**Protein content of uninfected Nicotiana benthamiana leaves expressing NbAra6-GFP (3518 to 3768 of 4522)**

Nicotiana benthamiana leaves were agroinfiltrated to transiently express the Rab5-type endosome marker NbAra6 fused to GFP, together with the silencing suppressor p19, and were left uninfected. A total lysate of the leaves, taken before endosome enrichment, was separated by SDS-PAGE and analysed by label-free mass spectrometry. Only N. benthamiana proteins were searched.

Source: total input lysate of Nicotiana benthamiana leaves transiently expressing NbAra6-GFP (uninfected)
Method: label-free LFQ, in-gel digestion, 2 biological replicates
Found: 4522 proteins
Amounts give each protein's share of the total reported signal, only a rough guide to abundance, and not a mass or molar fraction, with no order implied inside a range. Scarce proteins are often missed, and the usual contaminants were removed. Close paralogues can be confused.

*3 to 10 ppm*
NbD000156.1 (Partial, acyl carrier protein 2, mitochondrial-like (XP_019230917.1)); NbD000555.1 (epidermis-specific secreted glycoprotein EP1-like (XP_016490200.1)); NbD000616.1 (altered inheritance of mitochondria protein 32-like (XP_019246075.1)); NbD000641.1 (very-long-chain 3-oxoacyl-CoA reductase 1 (XP_009590833.1)); NbD001018.1 (probable prolyl 4-hydroxylase 10 (XP_009801759.1)); NbD001273.1 (uncharacterized protein LOC104212208 isoform X2 (XP_009759727.1)); NbD001379.1 (putative cytochrome c oxidase subunit 5b-like (XP_009789311.1)); NbD001415.1 (coatomer subunit beta-2-like (XP_018628416.1)); NbD002107.1 (uncharacterized protein LOC107793526 isoform X1 (XP_016471386.1)); NbD002539.1 (uncharacterized protein LOC104219577 (XP_009768578.1)); NbD002722.1 (uncharacterized protein LOC109209253 isoform X3 (XP_019228047.1)).
NbD003218.1 (protein TIC 62, chloroplastic isoform X3 (XP_009804193.1)); NbD003313.1 (uncharacterized protein LOC109206323 (XP_019224688.1)); NbD003667.1 (proteinase inhibitor-like (XP_009799412.1)); NbD004685.1 (cytochrome b-c1 complex subunit Rieske-2, mitochondrial (XP_019258960.1)); NbD005018.1 (Partial, mitochondrial-processing peptidase subunit alpha (XP_016472805.1)); NbD005250.1 (bifunctional L-3-cyanoalanine synthase/cysteine synthase 2, mitochondrial (XP_009797225.1)); NbD005521.1 (expansin-like B1 (XP_009801873.1)); NbD005696.1 (lanC-like protein GCL2 (XP_019248251.1)); NbD005923.1 (mitochondrial import inner membrane translocase subunit TIM22-2-like (XP_019263893.1)); NbD006488.1 (aldehyde dehydrogenase family 3 member F1-like (XP_009768441.1)); NbD007053.1 (transmembrane emp24 domain-containing protein p24delta9-like (XP_016477001.1)).
NbD007187.1 (stearoyl-acyl carrier protein desaturase C (AIC36758.1)); NbD007317.1 (elongation factor G-2, mitochondrial (XP_009592646.2)); NbD007705.1 (uncharacterized protein LOC109217231 (XP_019237008.1)); NbD007718.1 (uncharacterized protein LOC109223364 isoform X1 (XP_019243189.1)); NbD007849.1 (branched-chain-amino-acid aminotransferase-like protein 1 (XP_019239297.1)); NbD008140.1 (uncharacterized protein At2g37660, chloroplastic-like (XP_016505418.1)); NbD008222.1 (auxin-repressed 12.5 kDa protein-like (XP_016470504.1)); NbD008712.1 (ATPase family AAA domain-containing protein 3-like (XP_016453290.1)); NbD008775.1 (proteasome subunit alpha type-2-B (XP_019264004.1)); NbD008923.1 (rho-N domain-containing protein 1, chloroplastic (XP_019245413.1)); NbD008967.1 (heterogeneous nuclear ribonucleoprotein 1-like (XP_009764592.1)).
NbD009074.1 (homogentisate 1,2-dioxygenase (XP_019261870.1)); NbD009332.1 (exocyst complex component SEC5A-like (XP_016465444.1)); NbD009723.1 (uncharacterized protein LOC107772223 (XP_016447202.1)); NbD009788.1 (4-alpha-glucanotransferase DPE2 (XP_019250686.1)); NbD010574.1 (malate dehydrogenase, glyoxysomal-like (XP_009790667.1)); NbD010693.1 (vacuolar cation/proton exchanger 3-like (XP_016514872.1)); NbD011652.1 (26S proteasome non-ATPase regulatory subunit 2 homolog A-like (XP_019251869.1)); NbD011674.1 (LIM domain-containing protein WLIM1-like (XP_019243688.1)); NbD011753.1 (calumenin-like (XP_016437873.1)); NbD011993.1 (isopentenyl-diphosphate Delta-isomerase I-like (XP_019231233.1)); NbD012046.1 (ammonium transporter 1 member 3 (XP_019266693.1)).
NbD012131.1 (putative PAP-specific phosphatase, mitochondrial isoform X1 (XP_016440083.1)); NbD012268.1 (zeaxanthin epoxidase, chloroplastic-like (XP_016437945.1)); NbD012637.1 (guanine nucleotide-binding protein subunit gamma 1-like (XP_016440789.1)); NbD013330.1 (60S ribosomal protein L3-2 (XP_009598742.1)); NbD013357.1 (trafficking protein particle complex subunit 2-like protein (XP_009773692.1)); NbD013601.1 (ras-related protein RABH1e-like (XP_019245384.1)); NbD014598.1 (CSC1-like protein ERD4 (XP_009781612.1)); NbD014748.1 (arginine--tRNA ligase, cytoplasmic-like isoform X1 (XP_009776395.1)); NbD014938.1 (mitochondrial import inner membrane translocase subunit TIM10-like (XP_016463864.1)); NbD015145.1 (7-deoxyloganetin glucosyltransferase-like (XP_016489481.1)); NbD015146.1 (14-3-3-like protein B (XP_016511113.1)).
NbD015322.1 (UDP-sulfoquinovose synthase, chloroplastic (XP_019252610.1)); NbD015421.1 (Partial, 26S proteasome non-ATPase regulatory subunit 8 homolog A-like isoform X1 (XP_016436132.1)); NbD015465.1 (probable transmembrane GTPase FZO-like, chloroplastic isoform X1 (XP_019225510.1)); NbD015558.1 (nucleosome assembly protein 1 (XP_019238897.1)); NbD015985.1 (mitochondrial succinate-fumarate transporter 1-like (XP_016494545.1)); NbD016629.1 (uncharacterized protein LOC109207729 (XP_019226258.1)); NbD016747.1 (DNA-damage-repair/toleration protein DRT100-like (XP_016492620.1)); NbD016831.1 (uncharacterized protein LOC109230564 (XP_019251587.1)); NbD017222.1 (phosphoinositide phospholipase C 2-like (XP_019245300.1)); NbD017225.1 (pleckstrin homology domain-containing protein 1-like (XP_019245311.1)); NbD017236.1 (calcium-transporting ATPase 2, plasma membrane-type-like (XP_009787048.1)).
NbD017441.1 (protein STRICTOSIDINE SYNTHASE-LIKE 3-like (XP_019241384.1)); NbD017711.1 (kunitz trypsin inhibitor 2-like (XP_019259357.1)); NbD017773.1 (pentatricopeptide repeat-containing protein At3g49240-like (XP_016437058.1)); NbD017801.1 (transmembrane 9 superfamily member 7 (XP_019234392.1)); NbD018058.1 (probable N-acetyl-gamma-glutamyl-phosphate reductase, chloroplastic (XP_016459003.1)); NbD018203.1 (serpin-ZX (XP_009777179.1)); NbD018821.1 (carboxyl-terminal-processing peptidase 2, chloroplastic-like (XP_016436296.1)); NbD018854.1 (uncharacterized protein LOC109208605 (XP_019227277.1)); NbD019089.1 (39S ribosomal protein L41-A, mitochondrial-like isoform X1 (XP_019225593.1)); NbD019145.1 (aconitate hydratase, cytoplasmic-like (XP_019227938.1)); NbD019307.1 (thioredoxin domain-containing protein 9 homolog (XP_016498108.1)).
NbD019397.1 (U2 small nuclear ribonucleoprotein A (XP_019243928.1)); NbD019612.1 (heavy metal-associated isoprenylated plant protein 26-like (XP_016485820.1)); NbD019658.1 (mitochondrial thiamine pyrophosphate carrier-like (XP_009619481.1)); NbD020262.1 (RING-box protein 1a-like (XP_019241012.1)); NbD020526.1 (PITH domain-containing protein At3g04780-like (XP_016458159.1)); NbD020540.1 (probable ribosomal protein S11, mitochondrial (XP_019229142.1)); NbD021191.1 (putative small heat shock protein (AHJ11177.1)); NbD021331.1 (protein CHAPERONE-LIKE PROTEIN OF POR1, chloroplastic-like (XP_016459474.1)); NbD021387.1 (major latex allergen Hev b 5-like (XP_016453328.1)); NbD021520.1 (serine carboxypeptidase-like 7 (XP_009764359.1)); NbD021651.1 (protein TIC 22-like, chloroplastic (XP_016453927.1)).
NbD021785.1 (multicopper oxidase LPR1-like (XP_016483987.1)); NbD021927.1 (purple acid phosphatase 3-like (XP_016515406.1)); NbD022274.1 (sulfiredoxin, chloroplastic/mitochondrial (XP_019228465.1)); NbD022462.1 (protein CURVATURE THYLAKOID 1A, chloroplastic-like (XP_016503968.1)); NbD022654.1 (fumarate hydratase 1, mitochondrial-like (XP_009778289.1)); NbD022842.1 (aldose 1-epimerase-like (XP_016465227.1)); NbD022957.1 (protein BOLA1, chloroplastic (XP_018624425.1)); NbD023423.1 (hydroxyphenylpyruvate reductase-like (XP_009626855.1)); NbD023600.1 (uncharacterized protein LOC107790420 (XP_016467835.1)); NbD023729.1 (vacuolar protein sorting-associated protein 20 homolog 2-like (XP_019258239.1)); NbD024287.1 (uncharacterized protein LOC104215685 (XP_009763845.1)).
NbD024504.1 (RPM1-interacting protein 4 (APY20266.1)); NbD024961.1 (MOB kinase activator-like 1A isoform X1 (XP_019260217.1)); NbD025327.1 (probable uridine nucleosidase 1 (XP_016433952.1)); NbD025551.1 (inorganic phosphate transporter 2-1, chloroplastic-like (XP_016467411.1)); NbD025685.1 (subtilisin-like protease SBT1.7 (XP_019260166.1)); NbD025793.1 (putative glucose-6-phosphate 1-epimerase (XP_016484535.1)); NbD025832.1 (uncharacterized protein LOC107770424 (XP_016445221.1)); NbD025850.1 (40S ribosomal protein S27-3-like (XP_016488480.1)); NbD025990.1 (uncharacterized protein LOC107802907 (XP_016481976.1)); NbD026018.1 (leucine-rich repeat receptor-like kinase (AHW85126.1)); NbD026228.1 (acyl-coenzyme A oxidase 2, peroxisomal-like (XP_016445936.1)).
NbD026345.1 (phosphatase IMPL1, chloroplastic-like (XP_016434711.1)); NbD026663.1 (uncharacterized protein At1g15400-like (XP_016495624.1)); NbD027424.1 (basic form of pathogenesis-related protein 1 (XP_009788195.1)); NbD028194.1 (40S ribosomal protein S8-like (XP_016452340.1)); NbD028374.1 (protein OSB2, chloroplastic-like (XP_016455945.1)); NbD028536.1 (glycerol-3-phosphate acyltransferase 3-like (XP_019252691.1)); NbD028653.1 (50S ribosomal protein L20-like (XP_016487793.1)); NbD029386.1 (protein CURVATURE THYLAKOID 1D, chloroplastic-like (XP_016492285.1)); NbD029665.1 (apolipoprotein A-I-like (XP_019227464.1)); NbD030052.1 (indole-3-glycerol phosphate synthase, chloroplastic-like (XP_019243166.1)); NbD030349.1 (Golgi SNAP receptor complex member 1-2 (XP_009793075.1)).
NbD030443.1 (GDSL esterase/lipase At5g33370-like (XP_016453060.1)); NbD030508.1 (U1 small nuclear ribonucleoprotein A (XP_019223344.1)); NbD030776.1 (nucleolar protein 56-like (XP_019265049.1)); NbD031729.1 (pyrophosphate--fructose 6-phosphate 1-phosphotransferase subunit alpha-like (XP_016500780.1)); NbD032656.1 (fructokinase-like protein 1 (ADI87414.1)); NbD033026.1 (2-oxoglutarate dehydrogenase, mitochondrial-like (XP_016447023.1)); NbD033084.1 (alcohol dehydrogenase-like 7 (XP_016512700.1)); NbD033459.1 (peroxisomal membrane protein PMP22-like (XP_016475354.1)); NbD033486.1 (peroxisome biogenesis protein 7 (XP_019249895.1)); NbD034542.1 (putative clathrin assembly protein At5g35200 (XP_016496258.1)); NbD035180.1 (SUN domain-containing protein 3-like (XP_009801788.1)).
NbD035250.1 (uncharacterized protein At1g03900-like (XP_016480212.1)); NbD035273.1 (basic 7S globulin-like (XP_019243752.1)); NbD035320.1 (glyoxylate/hydroxypyruvate reductase HPR3-like (XP_016515723.1)); NbD035621.1 (ubiquinol oxidase 2, mitochondrial (XP_009804831.1)); NbD035811.1 (uncharacterized protein LOC107815213 (XP_016496228.1)); NbD036029.1 (proteasome subunit alpha type-4 (XP_016466270.1)); NbD036957.1 (30S ribosomal protein S1-like (XP_016514868.1)); NbD037192.1 (uncharacterized protein LOC107829267 (XP_016512226.1)); NbD037726.1 (RAN GTPase-activating protein 2 (ABQ51813.1)); NbD037826.1 (AP-2 complex subunit mu-like (XP_019231901.1)); NbD038452.1 (multiple organellar RNA editing factor 2, chloroplastic-like (XP_016467581.1)).
NbD038455.1 (uncharacterized protein LOC109218560 (XP_019238480.1)); NbD039048.1 (tankyrase-like (XP_016443225.1)); NbD039526.1 (protein NRT1/ PTR FAMILY 2.11-like (XP_009764700.1)); NbD039576.1 (uncharacterized protein LOC107787186 (XP_016464207.1)); NbD039589.1 (probable 3-hydroxyisobutyrate dehydrogenase, mitochondrial isoform X1 (XP_016494594.1)); NbD039743.1 (ABC transporter D family member 2, chloroplastic isoform X1 (XP_019247673.1)); NbD039848.1 (chlorophyll a-b binding protein 13, chloroplastic-like (XP_016513166.1)); NbD040192.1 (protein TIC110, chloroplastic-like isoform X1 (XP_016440355.1)); NbD040373.1 (glycine-rich RNA-binding protein RZ1C-like isoform X1 (XP_016443978.1)); NbD040666.1 (lecithin-cholesterol acyltransferase-like 1 (XP_016499848.1)); NbD040945.1 (alanine--glyoxylate aminotransferase 2 homolog 1, mitochondrial-like (XP_016510411.1)).
NbD041121.1 (uncharacterized protein LOC104228188 (XP_009778902.1)); NbD041514.1 (glucan endo-1,3-beta-glucosidase 7 isoform X2 (XP_019245015.1)); NbD041597.1 (gamma carbonic anhydrase 1, mitochondrial-like (XP_016437218.1)); NbD042783.1 (acetylornithine deacetylase (XP_009621953.1)); NbD043013.1 (54S ribosomal protein L24, mitochondrial (XP_019227065.1)); NbD043043.1 (mitochondrial amidoxime reducing component 2-like (XP_009770696.1)); NbD043370.1 (calcium-binding protein CAST-like (XP_016502416.1)); NbD043577.1 (SNF1-related protein kinase regulatory subunit gamma-1-like (XP_016435314.1)); NbD043697.1 (uncharacterized protein LOC107807165 (XP_016486982.1)); NbD044364.1 (HMG1/2-like protein (XP_019233698.1)); NbD044861.1 (galactokinase (XP_019226538.1)).
NbD044917.1 (uncharacterized protein LOC107783307 (XP_016459766.1)); NbD045488.1 (transmembrane protein 208 homolog (XP_016477316.1)); NbD045567.1 (biotin carboxyl carrier protein of acetyl-CoA carboxylase-like isoform X2 (XP_016473105.1)); NbD045837.1 (serine/threonine protein phosphatase 2A regulatory subunit Bbeta-like (XP_019260673.1)); NbD045883.1 (mannose-1-phosphate guanylyltransferase 1-like (XP_016444762.1)); NbD045884.1 (wall-associated receptor kinase-like 20 (XP_019260694.1)); NbD046237.1 (uncharacterized protein LOC104216465 (XP_009764806.1)); NbD046279.1 (phospholipase A-2-activating protein (XP_019251249.1)); NbD046367.1 (psbP domain-containing protein 7, chloroplastic-like (XP_016477588.1)); NbD046645.1 (eukaryotic translation initiation factor 3 subunit M-like (XP_019234754.1)); NbD046901.1 (uncharacterized protein LOC109234566 (XP_019256142.1)).
NbD047030.1 (probable protein phosphatase 2C 39 (XP_016515186.1)); NbD047305.1 (tyrosine--tRNA ligase, chloroplastic/mitochondrial-like (XP_019260473.1)); NbD047396.1 (protein translation factor SUI1 homolog (XP_019229311.1)); NbD047399.1 (pectinesterase 2.1-like (XP_009768199.1)); NbD047769.1 (S-adenosylmethionine synthase 2 (XP_019233687.1)); NbD047899.1 (3-hydroxyisobutyryl-CoA hydrolase-like protein 3, mitochondrial (XP_016489537.1)); NbD048003.1 (ABC transporter I family member 10, chloroplastic-like (XP_016493657.1)); NbD048054.1 (lateral signaling target protein 2 homolog (XP_016480303.1)); NbD048403.1 (15-cis-zeta-carotene isomerase, chloroplastic (XP_009791699.1)); NbD049064.1 (abscisic stress-ripening protein 2-like (XP_016502375.1)); NbD049423.1 (geranylgeranyl pyrophosphate synthase, chloroplastic-like (XP_016442098.1)).
NbD049547.1 (peroxidase 43-like (XP_019249957.1)); NbD049567.1 (patellin-3 (XP_019242982.1)); NbD049935.1 (alpha carbonic anhydrase 1, chloroplastic (XP_019265456.1)); NbD049995.1 (15-cis-phytoene desaturase, chloroplastic/chromoplastic (XP_018629946.1)); NbD050181.1 (caffeoylshikimate esterase-like (XP_019241751.1)); NbD050274.1 ((-)-isopiperitenol/(-)-carveol dehydrogenase, mitochondrial-like (XP_019250749.1)); NbD050608.1 (ATP synthase subunit gamma, mitochondrial-like (XP_019243730.1)); NbD050731.1 (ribulose bisphosphate carboxylase small chain clone 512-like isoform X1 (XP_016450904.1)); NbD050748.1 (uncharacterized protein LOC109235373 (XP_019257001.1)); NbD050773.1 (Partial, hypothetical protein NisyCp102 (chloroplast) (YP_358745.1)); NbD051170.1 (uncharacterized TPR repeat-containing protein At1g05150-like (XP_016466868.1)).
NbD051349.1 (quinone oxidoreductase-like protein 2 homolog (XP_016512368.1)); NbD051432.1 (arabinosyltransferase RRA3-like (XP_016482644.1)); NbD051497.1 (multiple organellar RNA editing factor 1, mitochondrial-like (XP_016505901.1)); NbD052518.1 (uncharacterized oxidoreductase At1g06690, chloroplastic (XP_009757611.1)); NbD052526.1 (lon protease homolog 2, peroxisomal-like (XP_016478050.1)); NbD052538.1 (Partial, nuclear transport factor 2-like (XP_016500936.1)); NbE03053374.1 (uncharacterized protein LOC109237641 (XP_019259512.1)); NbE03054058.1 (ALBINO3-like protein 1, chloroplastic (XP_016450146.1)); NbE03054569.1 (50S ribosomal protein L7/L12-like (XP_016438762.1)); NbE03054821.1 (extracellular dermal glycoprotein (BAK57511.1)); NbE03054909.1 (5-epiaristolochene 1,3-dihydroxylase-like (XP_009801864.1)).
NbE03054948.1 (Partial, phosphatidylserine decarboxylase proenzyme 2-like isoform X1 (XP_019232941.1)); NbE03055693.1 (nicotinamide adenine dinucleotide transporter 2, mitochondrial isoform X1 (XP_009767034.1)); NbE03056768.1 (vesicle-associated membrane protein 724 (XP_016443055.1)); NbE03057499.1 (nodal modulator 3 (XP_016491513.1)); NbE03057579.1 (AT-rich interactive domain-containing protein 4B-like (XP_019235832.1)); NbE03057675.1 (altered inheritance of mitochondria protein 32-like (XP_016441783.1)); NbE03057687.1 (soluble inorganic pyrophosphatase-like isoform X1 (XP_009762510.1)); NbE03057851.1 (probable aquaporin PIP2-5 (XP_019235010.1)); NbE03058084.1 (40S ribosomal protein S4-like (XP_019261033.1)); NbE03058384.1 (UPF0051 protein ABCI8, chloroplastic-like (XP_016449521.1)); NbE03058900.1 (fructose-bisphosphate aldolase, cytoplasmic isozyme 1 isoform X2 (XP_016454393.1)).
NbE03059027.1 (class E vacuolar protein-sorting machinery protein HSE1-like isoform X1 (XP_009631521.1)); NbE03059877.1 (probable glutathione S-transferase parC (XP_016515112.1)); NbE03060449.1 (uncharacterized protein LOC107792206 (XP_016469885.1)); NbE03060801.1 (endoplasmin homolog (XP_019239585.1)); NbE03060919.1 (uncharacterized protein LOC107819854 (XP_016501493.1)); NbE03061056.1 (signal recognition particle subunit SRP72-like (XP_019233355.1)); NbE03061244.1 (membrane-anchored ubiquitin-fold protein 4-like (XP_016473776.1)); NbE03062050.1 (alternative NAD(P)H-ubiquinone oxidoreductase C1, chloroplastic/mitochondrial-like (XP_016474703.1)); NbE05063380.1 (uncharacterized protein LOC107811196 (XP_016491566.1)); NbE05063406.1 (DEAD-box ATP-dependent RNA helicase 31-like (XP_019228186.1)); NbE05063543.1 (probable mitochondrial adenine nucleotide transporter BTL3 (XP_016473890.1)).
NbE05064297.1 (dnaJ protein ERDJ3B-like (XP_016470635.1)); NbE05064993.1 (chorismate mutase 1, chloroplastic-like (XP_016479687.1)); NbE05065616.1 (alpha-N-acetylglucosaminidase (XP_019258366.1)); NbE05065702.1 (serine/arginine-rich splicing factor SC35-like (XP_019233873.1)); NbE05066532.1 (protein TIC 21, chloroplastic (XP_019248045.1)); NbE05067052.1 (serine/threonine-protein kinase HT1-like (XP_009802763.1)); NbE05067248.1 (abscisic acid and environmental stress-inducible protein TAS14-like (XP_016501583.1)); NbE05068224.1 (2-alkenal reductase (NADP( )-dependent) (XP_009782873.1)); NbE05068298.1 (probable glutathione S-transferase (XP_009606319.1)); NbE44070431.1 (protein transport protein Sec24-like At3g07100 (XP_019229016.1)); NbE44071916.1 (Partial, uncharacterized protein LOC109215722 (XP_019235379.1)).
NbE44072263.1 (protein INVOLVED IN DE NOVO 2-like (XP_016464264.1)); NbE44072281.1 (protein FLX-like 3 isoform X2 (XP_016469993.1)); NbE44073969.1 (CAAX prenyl protease 1 homolog (XP_016432255.1)); NbE44074227.1 (transmembrane emp24 domain-containing protein p24beta3-like (XP_016509401.1)); NbE44074462.1 (probable glutathione S-transferase (XP_016497542.1)).

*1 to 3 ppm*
NbD037350.1 (V-type proton ATPase subunit E-like (XP_019257270.1)); NbD040966.1 (protein argonaute 4 (XP_009591976.1)); NbD052489.1 (ABC transporter B family member 26, chloroplastic (XP_009775302.1)); NbE05066622.1 (probable leucine-rich repeat receptor-like protein kinase At5g49770 isoform X1 (XP_019266169.1)).